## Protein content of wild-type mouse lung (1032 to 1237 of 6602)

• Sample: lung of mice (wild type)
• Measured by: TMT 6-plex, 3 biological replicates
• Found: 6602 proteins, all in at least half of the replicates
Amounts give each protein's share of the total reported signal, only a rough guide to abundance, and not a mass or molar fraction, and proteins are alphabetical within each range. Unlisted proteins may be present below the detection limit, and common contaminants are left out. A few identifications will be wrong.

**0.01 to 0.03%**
Abce1; Acaa1a; Acads; Acat2; Acox1; Adprh; Ahsa1; Aimp1; Akap13; Ankrd44; Ano6; Anpep; Ap1m1; Aqp5; Arap3; Arf6; Arpin; Atp2b1; Atp2b4; Atp5me; Atp6v1c1; Blmh; Blvra.
Bphl; Bpnt1; Cadm1; Camk2d; Capns1; Capza2; Capzb; Cav2; Ccar1; Cdc42bpg; Cfh; Clta; Cnpy2; Cobll1; Colec12; Cops5; Cox6b1; Cpm; Cr1l; Crkl; Cryab; Cstb; Ctbp1.
Ctsa; Cttnbp2nl; Cul3; Cyb5a; Cycs; Cyp2s1; Dazap1; Dcn; Ddi2; Ddx19a; Ddx6; Dmd; Dnajb4; Dock2; Dock7; Dpm1; Ece1; Efemp1; Efhd2; Eif2a; Eif3f; Eif3i; Eif3m.
Eif4e; Eif4h; Eif5b; Eloc; Epb41; Eps8l2; Erbin; Esam; Etf1; F2; Fbn1; Fga; Fgb; Fnbp1l; Gapvd1; Gc; Gfpt1; Glrx3; Gmps; Gnb2; Gng5; Gpd1l; Gps1.
Grhpr; Gsdmd; Gtpbp1; Hibch; Hip1r; Hnrnpa0; Hnrnph1; Hsdl2; Hspe1; Impdh1; Irgm1; Itga5; Jak1; Kctd12; Lamp1; Lin7c; Llgl2; Lnpep; Lrrc47; Lyn; Magi3; Man2a1; Mapk1.
Mccc2; Metap2; Mmut; Mpp2; Mtch1; Mtch2; Mtdh; Mtrex; Mxra7; Myef2; Nans; Napg; Napsa; Nasp; Ndufa9; Ndufab1; Nherf2; Nisch; Nploc4; Nsfl1c; Nt5e; Nutf2; Ogt.
Osbp; Pals1; Pck2; Pdia5; Pdlim2; Pgp; Pgrmc1; Pik3r4; Pitpnb; Plg; Plpbp; Pon1; Ppic; Ppm1g; Ppp2r5a; Prmt1; Prpf31; Psmb2; Psmc1; Ptgr1; Ptgr2; Ptms; Rer1.
Rhog; Ripor1; Rpl11; Rpl21; Rpl37a; Rps12; RTRAF; Sart3; Scfd1; Sec14l2; Septin11; Serpina1d; Serping1; Sftpc; Sgpl1; Shank3; Slc25a1; Slc25a12; Slc25a20; Slc34a2; Slc3a2; Smu1; Snrpa1.
Spcs2; Spta1; Srprb; Stt3b; Stxbp2; Stxbp3; Sugt1; Supt5h; Tapbp; Tbc1d9b; Tbcd; Tfrc; Tmed10; Tmem43; Trappc3; Trim16; Trip10; Ttc38; Ttll12; Txnl1; Vapb; Wasl.